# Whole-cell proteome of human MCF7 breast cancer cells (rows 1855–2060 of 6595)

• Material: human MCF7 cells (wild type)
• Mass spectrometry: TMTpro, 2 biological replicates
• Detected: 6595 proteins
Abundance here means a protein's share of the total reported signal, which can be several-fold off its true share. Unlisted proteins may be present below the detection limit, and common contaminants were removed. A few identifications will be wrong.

• ATP2B1 (Plasma membrane calcium-transporting ATPase 1) [0.014%]
• DERA (Deoxyribose-phosphate aldolase) [0.014%]
• SRSF11 (Serine/arginine-rich splicing factor 11) [0.014%]
• DHX36 (ATP-dependent DNA/RNA helicase DHX36) [0.014%]
• ESRP1 (Epithelial splicing regulatory protein 1) [0.014%]
• GTF2E1 (General transcription factor IIE subunit 1) [0.014%]
• VPS29 (Vacuolar protein sorting-associated protein 29) [0.014%]
• HBS1L (HBS1-like protein) [0.014%]
• BCAT2 (Branched-chain-amino-acid aminotransferase, mitochondrial) [0.014%]
• PPFIA1 (Liprin-alpha-1) [0.014%]
• DCTN4 (Dynactin subunit 4) [0.014%]
• DDX47 (Probable ATP-dependent RNA helicase DDX47) [0.014%]
• GTPBP10 (GTP-binding protein 10) [0.014%]
• PARD6B (Partitioning defective 6 homolog beta) [0.014%]
• RBM8A (RNA-binding protein 8A) [0.014%]
• UHRF1 (E3 ubiquitin-protein ligase UHRF1) [0.014%]
• PDLIM1 (PDZ and LIM domain protein 1) [0.014%]
• PRPS2 (Ribose-phosphate pyrophosphokinase 2) [0.014%]
• EPB41L5 (Band 4.1-like protein 5) [0.014%]
• TACO1 (Translational activator of cytochrome c oxidase 1) [0.014%]
• PON2 (Serum paraoxonase/arylesterase 2) [0.014%]
• ERH (Enhancer of rudimentary homolog) [0.014%]
• NAA35 (N-alpha-acetyltransferase 35, NatC auxiliary subunit) [0.014%]
• ANKLE2 (Ankyrin repeat and LEM domain-containing protein 2) [0.014%]
• PNKP (Bifunctional polynucleotide phosphatase/kinase) [0.014%]
• CNP (2',3'-cyclic-nucleotide 3'-phosphodiesterase) [0.014%]
• RPL15 (Large ribosomal subunit protein eL15) [0.014%]
• TELO2 (Telomere length regulation protein TEL2 homolog) [0.014%]
• RABGGTB (Geranylgeranyl transferase type-2 subunit beta) [0.014%]
• RBM12B (RNA-binding protein 12B) [0.014%]
• NUP62 (Nuclear pore glycoprotein p62) [0.014%]
• SLC25A10 (Mitochondrial dicarboxylate carrier) [0.014%]
• STOML2 (Stomatin-like protein 2, mitochondrial) [0.014%]
• SYNJ2BP (Synaptojanin-2-binding protein) [0.014%]
• CNNM4 (Metal transporter CNNM4) [0.014%]
• RAB22A (Ras-related protein Rab-22A) [0.014%]
• DBNL (Drebrin-like protein) [0.014%]
• STAMBP (STAM-binding protein) [0.014%]
• USP34 (Ubiquitin carboxyl-terminal hydrolase 34) [0.014%]
• MRPS22 (Small ribosomal subunit protein mS22) [0.014%]
• GYS1 (Glycogen [starch] synthase, muscle) [0.014%]
• BUB3 (Mitotic checkpoint protein BUB3) [0.014%]
• POLA2 (DNA polymerase alpha subunit B) [0.014%]
• GEMIN4 (Gem-associated protein 4) [0.014%]
• MAVS (Mitochondrial antiviral-signaling protein) [0.014%]
• ELOA (Elongin-A) [0.014%]
• KIF2A (Kinesin-like protein KIF2A) [0.014%]
• MACROH2A2 (Core histone macro-H2A.2) [0.014%]
• PSAP (Prosaposin) [0.014%]
• GLB1 (Beta-galactosidase) [0.014%]
• NECTIN1 (Nectin-1) [0.014%]
• MRI1 (Methylthioribose-1-phosphate isomerase) [0.014%]
• CLASP1 (CLIP-associating protein 1) [0.014%]
• ATP6V1B2 (V-type proton ATPase subunit B, brain isoform) [0.014%]
• HNRNPLL (Heterogeneous nuclear ribonucleoprotein L-like) [0.014%]
• TMX4 (Thioredoxin-related transmembrane protein 4) [0.014%]
• WDR82 (WD repeat-containing protein 82) [0.014%]
• ARL8B (ADP-ribosylation factor-like protein 8B) [0.014%]
• RFC3 (Replication factor C subunit 3) [0.014%]
• URB1 (Nucleolar pre-ribosomal-associated protein 1) [0.014%]
• KYAT3 (Kynurenine--oxoglutarate transaminase 3) [0.014%]
• TOR3A (Torsin-3A) [0.014%]
• AP1M1 (AP-1 complex subunit mu-1) [0.014%]
• PPP2R2A (Serine/threonine-protein phosphatase 2A 55 kDa regulatory subunit B alpha isoform) [0.014%]
• GAA (Lysosomal alpha-glucosidase) [0.014%]
• RBM42 (RNA-binding protein 42) [0.014%]
• LAD1 (Ladinin-1) [0.014%]
• ZFYVE16 (Zinc finger FYVE domain-containing protein 16) [0.014%]
• NIFK (MKI67 FHA domain-interacting nucleolar phosphoprotein) [0.014%]
• ACOT9 (Acyl-coenzyme A thioesterase 9, mitochondrial) [0.014%]
• DNTTIP2 (Deoxynucleotidyltransferase terminal-interacting protein 2) [0.014%]
• WBP11 (WW domain-binding protein 11) [0.014%]
• BRIX1 (Ribosome biogenesis protein BRX1 homolog) [0.014%]
• HDDC2 (5'-deoxynucleotidase HDDC2) [0.014%]
• SAAL1 (Protein SAAL1) [0.014%]
• SNRPE (Small nuclear ribonucleoprotein E) [0.014%]
• ZC3HAV1 (Zinc finger CCCH-type antiviral protein 1) [0.014%]
• NHP2 (H/ACA ribonucleoprotein complex subunit 2) [0.014%]
• SNX9 (Sorting nexin-9) [0.014%]
• FKBP3 (Peptidyl-prolyl cis-trans isomerase FKBP3) [0.014%]
• NUP50 (Nuclear pore complex protein Nup50) [0.014%]
• ATP5PF (ATP synthase peripheral stalk subunit F6, mitochondrial) [0.014%]
• ADRM1 (Proteasomal ubiquitin receptor ADRM1) [0.014%]
• TMED2 (Transmembrane emp24 domain-containing protein 2) [0.014%]
• ABHD10 (Palmitoyl-protein thioesterase ABHD10, mitochondrial) [0.014%]
• GRWD1 (Glutamate-rich WD repeat-containing protein 1) [0.014%]
• RANBP1 (Ran-specific GTPase-activating protein) [0.014%]
• PDLIM5 (PDZ and LIM domain protein 5) [0.014%]
• LTN1 (E3 ubiquitin-protein ligase listerin) [0.014%]
• LANCL2 (LanC-like protein 2) [0.014%]
• HOOK2 (Protein Hook homolog 2) [0.014%]
• TBL2 (Transducin beta-like protein 2) [0.014%]
• DMAP1 (DNA methyltransferase 1-associated protein 1) [0.014%]
• CCDC25 (Coiled-coil domain-containing protein 25) [0.014%]
• PRCC (Proline-rich protein PRCC) [0.014%]
• DDAH1 (N(G),N(G)-dimethylarginine dimethylaminohydrolase 1) [0.014%]
• H3-3A (Histone H3.3) [0.014%]
• ACTR10 (Actin-related protein 10) [0.014%]
• P2RX4 (P2X purinoceptor 4) [0.014%]
• EIF6 (Eukaryotic translation initiation factor 6) [0.014%]
• ALYREF (THO complex subunit 4) [0.013%]
• CCZ1B (Vacuolar fusion protein CCZ1 homolog B) [0.013%]
• RPL13 (Large ribosomal subunit protein eL13) [0.013%]
• SPECC1 (Cytospin-B) [0.013%]
• ERCC6L (DNA excision repair protein ERCC-6-like) [0.013%]
• SSNA1 (Microtubule nucleation factor SSNA1) [0.013%]
• SMARCE1 (SWI/SNF-related matrix-associated actin-dependent regulator of chromatin subfamily E member 1) [0.013%]
• DNM3 (Dynamin-3) [0.013%]
• CLTB (Clathrin light chain B) [0.013%]
• MANF (Mesencephalic astrocyte-derived neurotrophic factor) [0.013%]
• MRPL47 (Large ribosomal subunit protein uL29m) [0.013%]
• NELFA (Negative elongation factor A) [0.013%]
• VCPIP1 (Deubiquitinating protein VCPIP1) [0.013%]
• TUBA1C (Tubulin alpha-1C chain) [0.013%]
• SMAP (Small acidic protein) [0.013%]
• GNL1 (Guanine nucleotide-binding protein-like 1) [0.013%]
• CAB39L (Calcium-binding protein 39-like) [0.013%]
• ZGPAT (Zinc finger CCCH-type with G patch domain-containing protein) [0.013%]
• RRP1B (Ribosomal RNA processing protein 1 homolog B) [0.013%]
• ATAD3A (ATPase family AAA domain-containing protein 3A) [0.013%]
• TRIO (Triple functional domain protein) [0.013%]
• TXNL4A (Thioredoxin-like protein 4A) [0.013%]
• CD44 (CD44 antigen) [0.013%]
• HIBADH (3-hydroxyisobutyrate dehydrogenase, mitochondrial) [0.013%]
• PYCR2 (Pyrroline-5-carboxylate reductase 2) [0.013%]
• EDF1 (Endothelial differentiation-related factor 1) [0.013%]
• DDX51 (ATP-dependent RNA helicase DDX51) [0.013%]
• PTRHD1 (Putative peptidyl-tRNA hydrolase PTRHD1) [0.013%]
• DDAH2 (Putative hydrolase DDAH2) [0.013%]
• CHLSN (Protein cholesin) [0.013%]
• ABCF3 (ATP-binding cassette sub-family F member 3) [0.013%]
• DOP1B (Protein DOP1B) [0.013%]
• TRAPPC11 (Trafficking protein particle complex subunit 11) [0.013%]
• AKAP1 (A-kinase anchor protein 1, mitochondrial) [0.013%]
• PRDX4 (Peroxiredoxin-4) [0.013%]
• SNRPA1 (U2 small nuclear ribonucleoprotein A') [0.013%]
• AKT1 (RAC-alpha serine/threonine-protein kinase) [0.013%]
• IMPDH1 (Inosine-5'-monophosphate dehydrogenase 1) [0.013%]
• PLOD2 (Procollagen-lysine,2-oxoglutarate 5-dioxygenase 2) [0.013%]
• CALU (Calumenin) [0.013%]
• SPRYD4 (SPRY domain-containing protein 4) [0.013%]
• VPS16 (Vacuolar protein sorting-associated protein 16 homolog) [0.013%]
• ATRX (Transcriptional regulator ATRX) [0.013%]
• ERGIC1 (Endoplasmic reticulum-Golgi intermediate compartment protein 1) [0.013%]
• TM9SF2 (Transmembrane 9 superfamily member 2) [0.013%]
• PSMG2 (Proteasome assembly chaperone 2) [0.013%]
• MYL6 (Myosin light polypeptide 6) [0.013%]
• MAN1A2 (Mannosyl-oligosaccharide 1,2-alpha-mannosidase IB) [0.013%]
• WRNIP1 (ATPase WRNIP1) [0.013%]
• PPP2R5A (Serine/threonine-protein phosphatase 2A 56 kDa regulatory subunit alpha isoform) [0.013%]
• LNPEP (Leucyl-cystinyl aminopeptidase) [0.013%]
• RRM2B (Ribonucleoside-diphosphate reductase subunit M2 B) [0.013%]
• SF3A2 (Splicing factor 3A subunit 2) [0.013%]
• TMEM87A (Transmembrane protein 87A) [0.013%]
• ILK (Scaffold protein ILK) [0.013%]
• RPS20 (Small ribosomal subunit protein uS10) [0.013%]
• ANLN (Anillin) [0.013%]
• TXNIP (Thioredoxin-interacting protein) [0.013%]
• GFUS (GDP-L-fucose synthase) [0.013%]
• SF1 (Splicing factor 1) [0.013%]
• SNX17 (Sorting nexin-17) [0.013%]
• ODR4 (Protein odr-4 homolog) [0.013%]
• DDX49 (Probable ATP-dependent RNA helicase DDX49) [0.013%]
• SCAF11 (Protein SCAF11) [0.013%]
• LIG3 (DNA ligase 3) [0.013%]
• USP11 (Ubiquitin carboxyl-terminal hydrolase 11) [0.013%]
• CHMP4B (Charged multivesicular body protein 4b) [0.013%]
• HDAC1 (Histone deacetylase 1) [0.013%]
• GYG1 (Glycogenin-1) [0.013%]
• NUFIP2 (FMR1-interacting protein NUFIP2) [0.013%]
• PES1 (Pescadillo homolog) [0.013%]
• ITGB4 (Integrin beta-4) [0.013%]
• HINT1 (Adenosine 5'-monophosphoramidase HINT1) [0.013%]
• ATP1B3 (Sodium/potassium-transporting ATPase subunit beta-3) [0.013%]
• RBBP5 (Retinoblastoma-binding protein 5) [0.013%]
• MTIF2 (Translation initiation factor IF-2, mitochondrial) [0.013%]
• SVIL (Supervillin) [0.013%]
• TTC39A (Tetratricopeptide repeat protein 39A) [0.013%]
• VKORC1L1 (Vitamin K epoxide reductase complex subunit 1-like protein 1) [0.013%]
• SEPTIN10 (Septin-10) [0.013%]
• THOC6 (THO complex subunit 6) [0.013%]
• GALNT2 (Polypeptide N-acetylgalactosaminyltransferase 2) [0.013%]
• TUBGCP3 (Gamma-tubulin complex component 3) [0.013%]
• LSM14B (Protein LSM14 homolog B) [0.013%]
• ATP6V0A1 (V-type proton ATPase 116 kDa subunit a 1) [0.013%]
• COG6 (Conserved oligomeric Golgi complex subunit 6) [0.013%]
• CCDC90B (Coiled-coil domain-containing protein 90B, mitochondrial) [0.013%]
• SRSF3 (Serine/arginine-rich splicing factor 3) [0.013%]
• FAM98A (Protein FAM98A) [0.013%]
• EWSR1 (RNA-binding protein EWS) [0.013%]
• SPTLC1 (Serine palmitoyltransferase 1) [0.013%]
• MYH15 (Myosin-15) [0.013%]
• DHPS (Deoxyhypusine synthase) [0.013%]
• TXNRD2 (Thioredoxin reductase 2, mitochondrial) [0.013%]
• MED24 (Mediator of RNA polymerase II transcription subunit 24) [0.013%]
• RBM15 (RNA-binding protein 15) [0.013%]
• AMPD2 (AMP deaminase 2) [0.013%]
• PTGFRN (Prostaglandin F2 receptor negative regulator) [0.013%]
• CMPK1 (UMP-CMP kinase) [0.013%]
• FIP1L1 (Pre-mRNA 3'-end-processing factor FIP1) [0.013%]
• POLR2J (DNA-directed RNA polymerase II subunit RPB11-a) [0.013%]
• DNAJC11 (DnaJ homolog subfamily C member 11) [0.013%]
• AP1G2 (AP-1 complex subunit gamma-like 2) [0.013%]
• NFS1 (Cysteine desulfurase) [0.013%]
• SMARCC1 (SWI/SNF complex subunit SMARCC1) [0.013%]
• THADA (tRNA (32-2'-O)-methyltransferase regulator THADA) [0.013%]